## Saccharomyces cerevisiae Glycerophosphocholine phosphodiesterase GDE1 (GDE1)

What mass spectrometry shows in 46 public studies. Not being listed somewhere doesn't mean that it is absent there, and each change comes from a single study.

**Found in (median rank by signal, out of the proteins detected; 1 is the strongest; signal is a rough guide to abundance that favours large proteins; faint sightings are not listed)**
- meiotic cells; no. 670 of 2600 (1 study)
- cultured cells; no. 1800 of 3700 (37 studies, middle half 1100 to 2200)

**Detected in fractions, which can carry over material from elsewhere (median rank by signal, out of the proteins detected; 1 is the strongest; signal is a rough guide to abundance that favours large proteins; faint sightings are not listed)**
- cultured cells, chromatin; no. 920 of 4600 (1 study)

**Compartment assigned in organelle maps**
- cytosol; yeast cells

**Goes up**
- tunicamycin (4 h) vs untreated [wild-type Saccharomyces cerevisiae cells grown in SCD medium]: 11× (n=4)
- rpn4 deletion vs wild type, both untreated [wild-type Saccharomyces cerevisiae cells grown in SCD medium]: 4.3× (n=4)
- tunicamycin (4 h) vs untreated, in rpn4 deletion cells [wild-type Saccharomyces cerevisiae cells grown in SCD medium]: 2.1× (n=4)
- 42 °C for 60 min vs 25 °C, Hsf1-depleted Msn2/4-deleted cells [Saccharomyces cerevisiae cells]: 2.1× (n=3)
- 37 °C for 60 min vs 25 °C, Hsf1-depleted Msn2/4-deleted cells [Saccharomyces cerevisiae cells]: 7.9× (n=3)
- Hsf1 depletion with Msn2/Msn4 deletion vs wild type, at 37 °C for 60 min [Saccharomyces cerevisiae cells]: 12× (n=3)
- 42 °C for 30 min vs 25 °C, control strain [Saccharomyces cerevisiae anchor-away strain cells]: 2.8× (n=3); this study has 2 more such comparisons
- ubc4 deletion vs wild type [exponentially growing Saccharomyces cerevisiae W303 cells in YEPD medium at 25 °C]: 1.4× (n=3)
- 8 mM DTT (2 h) vs untreated [whole-cell homogenate of Saccharomyces cerevisiae (strain SSY122) cells grown in SCD medium]: 4.3× (n=3)
- 2 ug/ml tunicamycin (3 h) vs untreated [whole-cell homogenate of Saccharomyces cerevisiae (strain SSY122) cells grown in SCD medium]: 6.8× (n=3)

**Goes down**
- nitrogen limitation (C/N 30) vs carbon limitation [Saccharomyces cerevisiae chemostat cultures at dilution rate 0.2 per hour]: 1.5× (n=2)
- nitrogen limitation (C/N 50) vs carbon limitation [Saccharomyces cerevisiae chemostat cultures at dilution rate 0.2 per hour]: 1.5× (n=2)
- pho81 deletion vs wild type, both under phosphate starvation [Saccharomyces cerevisiae W303-derived yeast cells]: 4.3× (n=3)
- atg13 pho81 double deletion vs wild type, both under phosphate starvation [Saccharomyces cerevisiae W303-derived yeast cells]: 4.1× (n=3)

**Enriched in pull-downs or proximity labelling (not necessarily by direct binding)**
- HA-PUB1 mutant N pull-down vs background control pull-down [anti-HA pull-downs from Saccharomyces cerevisiae cell lysates]: 2.3× (n=5)
- Hsf1 pull-down vs negative control, both after heat shock [immunoprecipitates from Saccharomyces cerevisiae cells]: 8.7× (n=3)

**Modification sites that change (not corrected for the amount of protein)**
- S256 phosphorylation (Q02979): 8 days of starvation vs exponential growth, both untreated [Saccharomyces cerevisiae cells grown in SD medium]: 2.6× higher (n=3)
- S256 phosphorylation (Q02979): nitrogen starvation vs exponential growth, wild type [Saccharomyces cerevisiae wild-type cells grown in synthetic dextrose complete medium]: 1.5× higher (n=6)
- S256 phosphorylation (Q02979): starvation vs exponential growth [Saccharomyces cerevisiae BY4741 cells]: 2.6× higher (n=2)
- S965 phosphorylation (Q02979): nitrogen starvation vs exponential growth, wild type [Saccharomyces cerevisiae wild-type cells grown in synthetic dextrose complete medium]: 1.5× lower (n=6)